## Proteins in human normal colon tissue adjacent to colon adenocarcinoma [1-526 of 6846]

Normal colon tissue was taken next to the tumour during surgery on untreated patients with colon adenocarcinoma, and its proteins were measured by tandem mass tag (TMT) mass spectrometry. Such adjacent samples are meant as a non-cancerous baseline, but they can include the full thickness of the bowel wall, from the epithelial lining to the muscle layers and blood vessels.

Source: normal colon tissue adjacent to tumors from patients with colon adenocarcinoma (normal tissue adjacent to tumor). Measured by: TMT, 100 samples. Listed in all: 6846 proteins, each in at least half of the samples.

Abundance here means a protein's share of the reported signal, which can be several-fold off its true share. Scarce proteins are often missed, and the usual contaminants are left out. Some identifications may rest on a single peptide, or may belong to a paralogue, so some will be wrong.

gene name,protein,share (%)
COL1A1,Collagen alpha-1(I) chain,3.8
COL1A2,Collagen alpha-2(I) chain,2.3
TAGLN,Transgelin,1.8
DES,Desmin,1.7
TPM1,Tropomyosin alpha-1 chain,1.4
MYH11,Myosin-11,1.3
FLNA,Filamin-A,1.1
TPM2,Tropomyosin beta chain,1.1
CNN1,Calponin-1,0.8
GAPDH,Glyceraldehyde-3-phosphate dehydrogenase,0.77
VIM,Vimentin,0.76
MYL6,Myosin light polypeptide 6,0.69
DCN,Decorin,0.62
SERPINA1,Alpha-1-antitrypsin,0.59
COL6A1,Collagen alpha-1(VI) chain,0.58
CSRP1,Cysteine and glycine-rich protein 1,0.58
KRT8,"Keratin, type II cytoskeletal 8",0.56
PFN1,Profilin-1,0.51
LGALS1,Galectin-1,0.48
COL6A2,Collagen alpha-2(VI) chain,0.48
APOA1,Apolipoprotein A-I,0.48
VCL,Vinculin,0.47
HSPB1,Heat shock protein beta-1,0.45
COL6A3,Collagen alpha-3(VI) chain,0.44
FGA,Fibrinogen alpha chain,0.42
LUM,Lumican,0.42
ACTN1,Alpha-actinin-1,0.41
IGHG1,Immunoglobulin heavy constant gamma 1,0.4
COL3A1,Collagen alpha-1(III) chain,0.38
S100A6,Protein S100-A6,0.36
MYL9,Myosin regulatory light polypeptide 9,0.36
CALD1,Caldesmon,0.33
LGALS4,Galectin-4,0.33
OGN,Mimecan,0.33
ANXA2,Annexin A2,0.31
FHL1,Four and a half LIM domains protein 1,0.31
EEF1A1,Elongation factor 1-alpha 1,0.3
HSPG2,Basement membrane-specific heparan sulfate proteoglycan core protein,0.29
FBN1,Fibrillin-1,0.29
CFL1,Cofilin-1,0.29
AHNAK,Neuroblast differentiation-associated protein AHNAK,0.28
CAVIN1,Caveolae-associated protein 1,0.28
PKM,Pyruvate kinase PKM,0.28
IGHA1,Immunoglobulin heavy constant alpha 1,0.28
FGB,Fibrinogen beta chain,0.26
PRDX2,Peroxiredoxin-2,0.25
ENO1,Alpha-enolase,0.25
SYNM,Synemin,0.25
CALR,Calreticulin,0.25
DSTN,Destrin,0.24
HBD,Hemoglobin subunit delta,0.24
KRT18,"Keratin, type I cytoskeletal 18",0.24
LGALS3,Galectin-3,0.23
MYLK,"Myosin light chain kinase, smooth muscle",0.23
CKB,Creatine kinase B-type,0.23
LMNA,Prelamin-A/C,0.23
TPI1,Triosephosphate isomerase,0.22
FN1,Fibronectin,0.22
ENSG00000275395,,0.22
KRT19,"Keratin, type I cytoskeletal 19",0.21
TAGLN2,Transgelin-2,0.21
ATP5F1A,"ATP synthase F(1) complex subunit alpha, mitochondrial",0.2
ACTB,"Actin, cytoplasmic 1",0.2
AGR2,Anterior gradient protein 2 homolog,0.2
FABP1,"Fatty acid-binding protein, liver",0.2
KRT20,"Keratin, type I cytoskeletal 20",0.2
COX6B1,Cytochrome c oxidase subunit 6B1,0.2
TLN1,Talin-1,0.2
LDHA,L-lactate dehydrogenase A chain,0.19
H1-0,Histone H1.0,0.19
HSPD1,"60 kDa heat shock protein, mitochondrial",0.19
S100A11,Protein S100-A11,0.19
MDH1,"Malate dehydrogenase, cytoplasmic",0.19
YWHAZ,14-3-3 protein zeta/delta,0.19
ATP5F1B,"ATP synthase F(1) complex subunit beta, mitochondrial",0.19
PGK1,Phosphoglycerate kinase 1,0.19
CLCA1,Calcium-activated chloride channel regulator 1,0.19
MDH2,"Malate dehydrogenase, mitochondrial",0.18
FLNC,Filamin-C,0.18
SMTN,Smoothelin,0.18
CAV1,Caveolin-1,0.18
PRG2,Bone marrow proteoglycan,0.18
ENSG00000211897,,0.17
SYNPO2,Synaptopodin-2,0.17
PDLIM7,PDZ and LIM domain protein 7,0.17
C3,Complement C3,0.17
HSPA8,Heat shock cognate 71 kDa protein,0.17
AOC3,Amine oxidase [copper-containing] 3,0.16
EHD2,EH domain-containing protein 2,0.16
PPIB,Peptidyl-prolyl cis-trans isomerase B,0.16
PRELP,Prolargin,0.16
HSP90B1,Endoplasmin,0.15
CAP1,Adenylyl cyclase-associated protein 1,0.15
RSU1,Ras suppressor protein 1,0.15
P4HB,Protein disulfide-isomerase,0.15
HSP90AB1,Heat shock protein HSP 90-beta,0.15
HNRNPA2B1,Heterogeneous nuclear ribonucleoproteins A2/B1,0.15
BGN,Biglycan,0.15
IGHM,Immunoglobulin heavy constant mu,0.14
MIF,Macrophage migration inhibitory factor,0.14
ANXA6,Annexin A6,0.14
PDIA3,Protein disulfide-isomerase A3,0.14
PARK7,Parkinson disease protein 7,0.14
HP,Haptoglobin,0.14
PEBP1,Phosphatidylethanolamine-binding protein 1,0.14
ACTN4,Alpha-actinin-4,0.14
HSPB6,Heat shock protein beta-6,0.14
HSPA5,Endoplasmic reticulum chaperone BiP,0.13
COL14A1,Collagen alpha-1(XIV) chain,0.13
ANXA1,Annexin A1,0.13
HADH,"Hydroxyacyl-coenzyme A dehydrogenase, mitochondrial",0.13
HSP90AA1,Heat shock protein HSP 90-alpha,0.13
TUBB,Tubulin beta chain,0.13
PRDX6,Peroxiredoxin-6,0.13
A2M,Alpha-2-macroglobulin,0.13
H1-5,Histone H1.5,0.13
CRYAB,Alpha-crystallin B chain,0.13
IGHG2,Immunoglobulin heavy constant gamma 2,0.13
TGFBI,Transforming growth factor-beta-induced protein ig-h3,0.13
ADH1B,All-trans-retinol dehydrogenase [NAD(+)] ADH1B,0.12
WDR1,WD repeat-containing protein 1,0.12
S100A10,Protein S100-A10,0.12
SORBS2,Sorbin and SH3 domain-containing protein 2,0.12
HNRNPK,Heterogeneous nuclear ribonucleoprotein K,0.12
MT-CO2,Cytochrome c oxidase subunit 2,0.12
GPI,Glucose-6-phosphate isomerase,0.12
TKT,Transketolase,0.12
S100A4,Protein S100-A4,0.12
PRDX5,"Peroxiredoxin-5, mitochondrial",0.12
NPM1,Nucleophosmin,0.11
LDHB,L-lactate dehydrogenase B chain,0.11
EEF2,Elongation factor 2,0.11
TPM3,Tropomyosin alpha-3 chain,0.11
CORO1C,Coronin-1C,0.11
PTMA,Prothymosin alpha,0.11
PLIN4,Perilipin-4,0.11
H3-7,Histone H3-7,0.11
PGM5,Phosphoglucomutase-like protein 5,0.11
HPX,Hemopexin,0.11
SKIC8,Superkiller complex protein 8,0.1
POSTN,Periostin,0.1
SLC25A5,ADP/ATP translocase 2,0.1
VTN,Vitronectin,0.1
ADH5,Alcohol dehydrogenase class-3,0.1
H1-2,Histone H1.2,0.1
APOA2,Apolipoprotein A-II,0.1
RPS13,Small ribosomal subunit protein uS15,0.099
YWHAB,14-3-3 protein beta/alpha,0.098
JCHAIN,Immunoglobulin J chain,0.098
H1-4,Histone H1.4,0.097
VCP,Transitional endoplasmic reticulum ATPase,0.097
IGLL5,Immunoglobulin lambda-like polypeptide 5,0.097
RPS5,Small ribosomal subunit protein uS7,0.095
TPM4,Tropomyosin alpha-4 chain,0.095
GC,Vitamin D-binding protein,0.094
CLIC1,Chloride intracellular channel protein 1,0.092
S100A9,Protein S100-A9,0.091
VDAC2,Non-selective voltage-gated ion channel VDAC2,0.091
RPL8,Large ribosomal subunit protein uL2,0.091
S100A8,Protein S100-A8,0.091
LASP1,LIM and SH3 domain protein 1,0.09
CANX,Calnexin,0.09
SCARF2,Scavenger receptor class F member 2,0.09
YWHAE,14-3-3 protein epsilon,0.09
IDH2,"Isocitrate dehydrogenase [NADP], mitochondrial",0.089
PTBP1,Polypyrimidine tract-binding protein 1,0.089
ETFA,"Electron transfer flavoprotein subunit alpha, mitochondrial",0.088
HSPE1,"10 kDa heat shock protein, mitochondrial",0.088
NCL,Nucleolin,0.087
COL4A2,Collagen alpha-2(IV) chain,0.087
SLC25A3,Solute carrier family 25 member 3,0.087
TES,Testin,0.087
COX5B,"Cytochrome c oxidase subunit 5B, mitochondrial",0.087
RPL12,Large ribosomal subunit protein uL11,0.087
MSN,Moesin,0.086
HADHA,"Trifunctional enzyme subunit alpha, mitochondrial",0.086
COX4I1,"Cytochrome c oxidase subunit 4 isoform 1, mitochondrial",0.086
CLTC,Clathrin heavy chain 1,0.085
LPP,Lipoma-preferred partner,0.085
RPL4,Large ribosomal subunit protein uL4,0.085
DDN,Dendrin,0.084
PDIA6,Protein disulfide-isomerase A6,0.084
RPS6,Small ribosomal subunit protein eS6,0.083
CD9,CD9 antigen,0.082
ILK,Scaffold protein ILK,0.082
TNC,Tenascin,0.082
UQCRC1,"Cytochrome b-c1 complex subunit 1, mitochondrial",0.082
RPL10A,Large ribosomal subunit protein uL1,0.082
HMGB1,High mobility group protein B1,0.081
RPS3A,Small ribosomal subunit protein eS1,0.081
RPL15,Large ribosomal subunit protein eL15,0.08
DPYSL3,Dihydropyrimidinase-related protein 3,0.08
VDAC1,Non-selective voltage-gated ion channel VDAC1,0.08
UBA1,Ubiquitin-like modifier-activating enzyme 1,0.079
LAMC1,Laminin subunit gamma-1,0.079
RPS4X,"Small ribosomal subunit protein eS4, X isoform",0.079
TALDO1,Transaldolase,0.079
HSPA9,"Stress-70 protein, mitochondrial",0.078
IGHA2,Immunoglobulin heavy constant alpha 2,0.078
RPL28,Large ribosomal subunit protein eL28,0.077
COL2A1,Collagen alpha-1(II) chain,0.077
PIGR,Polymeric immunoglobulin receptor,0.077
COX7C,"Cytochrome c oxidase subunit 7C, mitochondrial",0.077
CLC,Galectin-10,0.076
HNRNPM,Heterogeneous nuclear ribonucleoprotein M,0.076
RPS19,Small ribosomal subunit protein eS19,0.076
PCBP1,Poly(rC)-binding protein 1,0.076
PDIA4,Protein disulfide-isomerase A4,0.076
PALLD,Palladin,0.076
FH,"Fumarate hydratase, mitochondrial",0.075
TUFM,"Elongation factor Tu, mitochondrial",0.075
RPS11,Small ribosomal subunit protein uS17,0.075
RPL32,Large ribosomal subunit protein eL32,0.075
EMILIN1,EMILIN-1,0.074
SERPINA3,Alpha-1-antichymotrypsin,0.074
GANAB,Neutral alpha-glucosidase AB,0.074
RPS12,Small ribosomal subunit protein eS12,0.073
GDI2,Rab GDP dissociation inhibitor beta,0.073
RPL5,Large ribosomal subunit protein uL18,0.073
RPN1,Dolichyl-diphosphooligosaccharide--protein glycosyltransferase subunit 1,0.072
HNRNPU,Heterogeneous nuclear ribonucleoprotein U,0.072
ACTG1,"Actin, cytoplasmic 2",0.072
CDC42,Cell division control protein 42 homolog,0.072
SORBS1,Sorbin and SH3 domain-containing protein 1,0.071
RPLP0,Large ribosomal subunit protein uL10,0.071
RPL3,Large ribosomal subunit protein uL3,0.071
SELENBP1,Methanethiol oxidase,0.071
ACO2,"Aconitate hydratase, mitochondrial",0.071
HNRNPC,Heterogeneous nuclear ribonucleoproteins C1/C2,0.07
RPS7,Small ribosomal subunit protein eS7,0.07
FABP5,Fatty acid-binding protein 5,0.07
ANXA4,Annexin A4,0.069
TXNDC5,Thioredoxin domain-containing protein 5,0.069
TUBB4B,Tubulin beta-4B chain,0.069
TPT1,Translationally-controlled tumor protein,0.069
CLU,Clusterin,0.069
ARHGAP1,Rho GTPase-activating protein 1,0.069
RPS18,Small ribosomal subunit protein uS13,0.069
IGKV4-1,Immunoglobulin kappa variable 4-1,0.069
TNS1,Tensin-1,0.069
PDLIM3,PDZ and LIM domain protein 3,0.068
RPL31,Large ribosomal subunit protein eL31,0.068
RPL13,Large ribosomal subunit protein eL13,0.068
RPL13A,Large ribosomal subunit protein uL13,0.068
SH3BGRL3,SH3 domain-binding glutamic acid-rich-like protein 3,0.068
RPL35A,Large ribosomal subunit protein eL33,0.068
PLEC,Plectin,0.068
ARHGDIA,Rho GDP-dissociation inhibitor 1,0.068
MVP,Major vault protein,0.068
RPLP2,Large ribosomal subunit protein P2,0.068
UBE2N,Ubiquitin-conjugating enzyme E2 N,0.068
SH3BGRL,Adapter SH3BGRL,0.067
RPS23,Small ribosomal subunit protein uS12,0.067
ATP5PB,"ATP synthase peripheral stalk subunit b, mitochondrial",0.067
PHB1,Prohibitin 1,0.066
COX6C,Cytochrome c oxidase subunit 6C,0.066
SPTBN1,"Spectrin beta chain, non-erythrocytic 1",0.066
ITGB1,Integrin beta-1,0.066
COX5A,"Cytochrome c oxidase subunit 5A, mitochondrial",0.066
LAMB2,Laminin subunit beta-2,0.066
IGHG4,Immunoglobulin heavy constant gamma 4,0.066
ATP1B1,Sodium/potassium-transporting ATPase subunit beta-1,0.066
RPS3,Small ribosomal subunit protein uS3,0.066
ATP5F1C,"ATP synthase F(1) complex subunit gamma, mitochondrial",0.066
SPTAN1,"Spectrin alpha chain, non-erythrocytic 1",0.066
RPL11,Large ribosomal subunit protein uL5,0.066
RPS16,Small ribosomal subunit protein uS9,0.065
HMGCS2,"Hydroxymethylglutaryl-CoA synthase, mitochondrial",0.065
YWHAQ,14-3-3 protein theta,0.065
YWHAG,14-3-3 protein gamma,0.065
SRI,Sorcin,0.065
HNRNPL,Heterogeneous nuclear ribonucleoprotein L,0.065
RPS2,Small ribosomal subunit protein uS5,0.065
CDH17,Cadherin-17,0.065
EEF1B2,Elongation factor 1-beta,0.064
ALDH1A1,Aldehyde dehydrogenase 1A1,0.064
HADHB,"Trifunctional enzyme subunit beta, mitochondrial",0.064
PARVA,Alpha-parvin,0.064
NID1,Nidogen-1,0.064
RPS26,Small ribosomal subunit protein eS26,0.063
ASPN,Asporin,0.063
UQCRC2,"Cytochrome b-c1 complex subunit 2, mitochondrial",0.063
CS,"Citrate synthase, mitochondrial",0.063
RPL23,Large ribosomal subunit protein uL14,0.063
EEF1G,Elongation factor 1-gamma,0.062
HNRNPA3,Heterogeneous nuclear ribonucleoprotein A3,0.062
RPL7,Large ribosomal subunit protein uL30,0.062
HNRNPA1,Heterogeneous nuclear ribonucleoprotein A1,0.062
RPS20,Small ribosomal subunit protein uS10,0.061
ZYX,Zyxin,0.061
RPL21,Large ribosomal subunit protein eL21,0.061
ATP5IF1,"ATPase inhibitor, mitochondrial",0.061
MYO1C,Unconventional myosin-Ic,0.061
RTN4,Reticulon-4,0.06
PRPH,Peripherin,0.06
LMOD1,Leiomodin-1,0.06
SRSF3,Serine/arginine-rich splicing factor 3,0.06
COL5A2,Collagen alpha-2(V) chain,0.06
ALDH2,"Aldehyde dehydrogenase, mitochondrial",0.06
RPL18A,Large ribosomal subunit protein eL20,0.059
FERMT2,Fermitin family homolog 2,0.059
RPS28,Small ribosomal subunit protein eS28,0.059
EPCAM,Epithelial cell adhesion molecule,0.059
APCS,Serum amyloid P-component,0.059
ATP1A1,Sodium/potassium-transporting ATPase subunit alpha-1,0.059
RPL24,Large ribosomal subunit protein eL24,0.059
MACROH2A2,Core histone macro-H2A.2,0.059
DYNLL1,"Dynein light chain 1, cytoplasmic",0.059
FBLN1,Fibulin-1,0.058
PHB2,Prohibitin-2,0.058
TMSB4X,Thymosin beta-4,0.058
RPS25,Small ribosomal subunit protein eS25,0.058
ATP5PD,"ATP synthase peripheral stalk subunit d, mitochondrial",0.058
PSME1,Proteasome activator complex subunit 1,0.058
RPL6,Large ribosomal subunit protein eL6,0.058
EZR,Ezrin,0.058
RPL7A,Large ribosomal subunit protein eL8,0.058
RAN,GTP-binding nuclear protein Ran,0.057
IQGAP1,Ras GTPase-activating-like protein IQGAP1,0.057
ACAT1,"Acetyl-CoA acetyltransferase, mitochondrial",0.057
RRAS,Ras-related protein R-Ras,0.057
ECHS1,"Enoyl-CoA hydratase, mitochondrial",0.057
ORM1,Alpha-1-acid glycoprotein 1,0.057
RPSA,Small ribosomal subunit protein uS2,0.056
MFAP5,Microfibrillar-associated protein 5,0.056
RPL23A,Large ribosomal subunit protein uL23,0.056
PRKCSH,Glucosidase 2 subunit beta,0.056
CAPZB,F-actin-capping protein subunit beta,0.056
ACAA2,"3-ketoacyl-CoA thiolase, mitochondrial",0.056
ELANE,Neutrophil elastase,0.055
RACK1,Small ribosomal subunit protein RACK1,0.055
RPS14,Small ribosomal subunit protein uS11,0.055
MARCKS,Myristoylated alanine-rich C-kinase substrate,0.055
H1-3,Histone H1.3,0.055
MYH10,Myosin-10,0.055
BCAP31,B-cell receptor-associated protein 31,0.055
PRDX3,"Thioredoxin-dependent peroxide reductase, mitochondrial",0.054
PTGES3,Prostaglandin E synthase 3,0.054
IDH1,Isocitrate dehydrogenase [NADP] cytoplasmic,0.053
RPL27,Large ribosomal subunit protein eL27,0.053
ESD,S-formylglutathione hydrolase,0.053
DPYSL2,Dihydropyrimidinase-related protein 2,0.053
CPA3,Mast cell carboxypeptidase A,0.053
CMA1,Chymase,0.053
SERPINB1,Leukocyte elastase inhibitor,0.053
SERBP1,SERPINE1 mRNA-binding protein 1,0.053
DPT,Dermatopontin,0.053
CAVIN2,Caveolae-associated protein 2,0.053
AHSG,Alpha-2-HS-glycoprotein,0.053
PYGB,"Glycogen phosphorylase, brain form",0.052
CCDC121,Coiled-coil domain-containing protein 121,0.052
BLVRB,Flavin reductase (NADPH),0.052
ST13,Hsc70-interacting protein,0.052
RPS8,Small ribosomal subunit protein eS8,0.052
RNH1,Ribonuclease inhibitor,0.052
ADH1C,Alcohol dehydrogenase 1C,0.052
RPLP1,Large ribosomal subunit protein P1,0.052
SEPTIN2,Septin-2,0.051
SEPTIN7,Septin-7,0.051
RPL18,Large ribosomal subunit protein eL18,0.051
ZG16,Zymogen granule membrane protein 16,0.051
HNRNPD,Heterogeneous nuclear ribonucleoprotein D0,0.051
COX7A2,"Cytochrome c oxidase subunit 7A2, mitochondrial",0.051
COTL1,Coactosin-like protein,0.051
CD163,Scavenger receptor cysteine-rich type 1 protein M130,0.051
SUCLG1,"Succinate--CoA ligase [ADP/GDP-forming] subunit alpha, mitochondrial",0.05
CAPNS1,Calpain small subunit 1,0.05
CAPN1,Calpain-1 catalytic subunit,0.05
CCT8,T-complex protein 1 subunit theta,0.05
ARID2,AT-rich interactive domain-containing protein 2,0.05
UGDH,UDP-glucose 6-dehydrogenase,0.05
HMGB2,High mobility group protein B2,0.05
RPS21,Small ribosomal subunit protein eS21,0.05
VASP,Vasodilator-stimulated phosphoprotein,0.05
TMED10,Transmembrane emp24 domain-containing protein 10,0.049
FLNB,Filamin-B,0.049
ARPC3,Actin-related protein 2/3 complex subunit 3,0.049
TSPAN8,Tetraspanin-8,0.049
RAB10,Ras-related protein Rab-10,0.048
TST,Thiosulfate sulfurtransferase,0.048
BANF1,Barrier-to-autointegration factor,0.048
CP,Ceruloplasmin,0.048
CORO1A,Coronin-1A,0.048
TCP1,T-complex protein 1 subunit alpha,0.048
XRCC6,X-ray repair cross-complementing protein 6,0.048
RPL19,Large ribosomal subunit protein eL19,0.048
LMNB1,Lamin-B1,0.048
UGP2,UTP--glucose-1-phosphate uridylyltransferase,0.048
RRBP1,Ribosome-binding protein 1,0.047
MACROH2A1,Core histone macro-H2A.1,0.047
SERPINH1,Serpin H1,0.047
ARPC5,Actin-related protein 2/3 complex subunit 5,0.047
CCT3,T-complex protein 1 subunit gamma,0.047
S100A13,Protein S100-A13,0.047
APOH,Beta-2-glycoprotein 1,0.047
CD81,CD81 antigen,0.047
NONO,Non-POU domain-containing octamer-binding protein,0.047
RPL27A,Large ribosomal subunit protein uL15,0.046
XRCC5,X-ray repair cross-complementing protein 5,0.046
HSPA2,Heat shock-related 70 kDa protein 2,0.046
CYB5R3,NADH-cytochrome b5 reductase 3,0.046
GSTO1,Glutathione S-transferase omega-1,0.046
ITIH4,Inter-alpha-trypsin inhibitor heavy chain H4,0.046
SLMAP,Sarcolemmal membrane-associated protein,0.046
CAVIN3,Caveolae-associated protein 3,0.046
CSTB,Cystatin-B,0.046
TGM2,Protein-glutamine gamma-glutamyltransferase 2,0.045
MAP4,Microtubule-associated protein 4,0.045
SEPTIN9,Septin-9,0.045
PTMS,Parathymosin,0.045
LCP1,Plastin-2,0.044
UQCRFS1,"Cytochrome b-c1 complex subunit Rieske, mitochondrial",0.044
PSMA1,Proteasome subunit alpha type-1,0.044
ITGA1,Integrin alpha-1,0.044
ATP5F1D,"ATP synthase F(1) complex subunit delta, mitochondrial",0.044
ITGA5,Integrin alpha-5,0.043
RPL34,Large ribosomal subunit protein eL34,0.043
ACTR2,Actin-related protein 2,0.043
PPP6R2,Serine/threonine-protein phosphatase 6 regulatory subunit 2,0.043
MAPRE1,Microtubule-associated protein RP/EB family member 1,0.043
ATP5PO,"ATP synthase peripheral stalk subunit OSCP, mitochondrial",0.043
RPL29,Large ribosomal subunit protein eL29,0.043
CFH,Complement factor H,0.043
AKR1B1,Aldo-keto reductase family 1 member B1,0.042
CCT2,T-complex protein 1 subunit beta,0.042
F13A1,Coagulation factor XIII A chain,0.042
MAOA,Amine oxidase [flavin-containing] A,0.042
MCAM,Cell surface glycoprotein MUC18,0.042
RPL14,Large ribosomal subunit protein eL14,0.042
LAMA5,Laminin subunit alpha-5,0.042
MAN2C1,Alpha-mannosidase 2C1,0.042
SOD3,Extracellular superoxide dismutase [Cu-Zn],0.042
WARS1,"Tryptophan--tRNA ligase, cytoplasmic",0.042
SUCLG2,"Succinate--CoA ligase [GDP-forming] subunit beta, mitochondrial",0.042
PSME2,Proteasome activator complex subunit 2,0.041
FOXF1,Forkhead box protein F1,0.041
CLIC4,Chloride intracellular channel protein 4,0.041
RPL9,Large ribosomal subunit protein uL6,0.041
JUP,Junction plakoglobin,0.041
RBMX,"RNA-binding motif protein, X chromosome",0.041
DLD,"Dihydrolipoyl dehydrogenase, mitochondrial",0.041
PSMA6,Proteasome subunit alpha type-6,0.041
CCT4,T-complex protein 1 subunit delta,0.041
ARPC2,Actin-related protein 2/3 complex subunit 2,0.041
ECH1,"Delta(3,5)-Delta(2,4)-dienoyl-CoA isomerase, mitochondrial",0.04
PRG3,Proteoglycan 3,0.04
ACTR3,Actin-related protein 3,0.04
RNASE3,Eosinophil cationic protein,0.04
NMES1,Normal mucosa of esophagus-specific gene 1 protein,0.04
RBM10,RNA-binding protein 10,0.04
IMMT,MICOS complex subunit MIC60,0.04
ILF3,Interleukin enhancer-binding factor 3,0.04
CFL2,Cofilin-2,0.04
ETFB,Electron transfer flavoprotein subunit beta,0.04
LIMS2,LIM and senescent cell antigen-like-containing domain protein 2,0.04
SFPQ,"Splicing factor, proline- and glutamine-rich",0.04
TMSB10,Thymosin beta-10,0.04
PSMA3,Proteasome subunit alpha type-3,0.039
ANXA11,Annexin A11,0.039
PDCD6IP,Programmed cell death 6-interacting protein,0.039
CCT7,T-complex protein 1 subunit eta,0.039
TGFB1I1,Transforming growth factor beta-1-induced transcript 1 protein,0.039
PGD,"6-phosphogluconate dehydrogenase, decarboxylating",0.039
CCT6A,T-complex protein 1 subunit zeta,0.039
ALDH1B1,"Aldehyde dehydrogenase X, mitochondrial",0.039
MGST3,"Glutathione S-transferase 3, mitochondrial",0.038
LAP3,Cytosol aminopeptidase,0.038
RPL30,Large ribosomal subunit protein eL30,0.038
GOT2,"Aspartate aminotransferase, mitochondrial",0.038
CEACAM5,Cell adhesion molecule CEACAM5,0.038
CD44,CD44 antigen,0.038
CBR1,Carbonyl reductase [NADPH] 1,0.038
HP1BP3,Heterochromatin protein 1-binding protein 3,0.038
CORO1B,Coronin-1B,0.038
AK1,Adenylate kinase isoenzyme 1,0.038
RPL37A,Large ribosomal subunit protein eL43,0.038
ARFIP1,Arfaptin-1,0.038
UQCRQ,Cytochrome b-c1 complex subunit 8,0.038
KNG1,Kininogen-1,0.038
HMGN4,High mobility group nucleosome-binding domain-containing protein 4,0.037
ANP32A,Acidic leucine-rich nuclear phosphoprotein 32 family member A,0.037
PA2G4,Proliferation-associated protein 2G4,0.037
RHOA,Transforming protein RhoA,0.036
HSD17B10,3-hydroxyacyl-CoA dehydrogenase type-2,0.036
DECR1,"2,4-dienoyl-CoA reductase [(3E)-enoyl-CoA-producing], mitochondrial",0.036
EIF4H,Eukaryotic translation initiation factor 4H,0.036
VAPA,Vesicle-associated membrane protein-associated protein A,0.036
CAPZA1,F-actin-capping protein subunit alpha-1,0.036
DLST,"Dihydrolipoyllysine-residue succinyltransferase component of 2-oxoglutarate dehydrogenase complex, mitochondrial",0.036
RAB1A,Ras-related protein Rab-1A,0.036
SQOR,"Sulfide:quinone oxidoreductase, mitochondrial",0.036
SCP2,Sterol carrier protein 2,0.036
EEF1D,Elongation factor 1-delta,0.036
DHRS4,Dehydrogenase/reductase SDR family member 4,0.036
PCBP2,Poly(rC)-binding protein 2,0.036
NDUFS3,"NADH dehydrogenase [ubiquinone] iron-sulfur protein 3, mitochondrial",0.036
ARHGDIB,Rho GDP-dissociation inhibitor 2,0.036
CCT5,T-complex protein 1 subunit epsilon,0.035
ASS1,Argininosuccinate synthase,0.035
AHCY,Adenosylhomocysteinase,0.035
ATP2B4,Plasma membrane calcium-transporting ATPase 4,0.035
REEP5,Receptor expression-enhancing protein 5,0.035
SLC25A6,ADP/ATP translocase 3,0.035
REPS1,RalBP1-associated Eps domain-containing protein 1,0.035
DHX9,ATP-dependent RNA helicase A,0.035
VWA1,von Willebrand factor A domain-containing protein 1,0.035
VIL1,Villin-1,0.035
LTA4H,Leukotriene A-4 hydrolase,0.035
PPP2R1A,Serine/threonine-protein phosphatase 2A 65 kDa regulatory subunit A alpha isoform,0.035
ANXA7,Annexin A7,0.035
SFN,14-3-3 protein sigma,0.035
SUB1,Activated RNA polymerase II transcriptional coactivator p15,0.035
STIP1,Stress-induced-phosphoprotein 1,0.035
RPS15A,Small ribosomal subunit protein uS8,0.035
COL4A1,Collagen alpha-1(IV) chain,0.035
COL12A1,Collagen alpha-1(XII) chain,0.034
EPX,Eosinophil peroxidase,0.034
TPP1,Tripeptidyl-peptidase 1,0.034
DYNC1H1,Cytoplasmic dynein 1 heavy chain 1,0.034
CAPZA2,F-actin-capping protein subunit alpha-2,0.034
KPNB1,Importin subunit beta-1,0.034
HNRNPAB,Heterogeneous nuclear ribonucleoprotein A/B,0.034
HMGN1,Non-histone chromosomal protein HMG-14,0.034
LMNB2,Lamin-B2,0.034
ACADVL,"Very long-chain specific acyl-CoA dehydrogenase, mitochondrial",0.034
PDLIM1,PDZ and LIM domain protein 1,0.034

Smooth-muscle contractile proteins such as desmin, myosin-11, calponin-1 and transgelin sit near the top, alongside type I, III and VI collagens, decorin and lumican. This shows that much of the sample is the muscular and connective-tissue wall of the bowel, not only the mucosa, though epithelial proteins such as keratin 8 and galectin-4 are also prominent. Fibrinogen, alpha-1-antitrypsin, apolipoprotein A-I and immunoglobulins point to blood plasma and antibody-secreting cells in the tissue.